## AP-4 complex subunit mu-1 (AP4M1), Sus scrofa [A0A287B610]

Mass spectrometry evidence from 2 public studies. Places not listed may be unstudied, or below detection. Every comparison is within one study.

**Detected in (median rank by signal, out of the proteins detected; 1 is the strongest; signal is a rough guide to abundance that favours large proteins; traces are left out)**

  proximal colon [no. 1200 of 3500 (1 study)]
  cecum [no. 1900 of 3500 (1 study)]
  pancreatic ductal organoids [no. 3100 of 8300 (1 study)]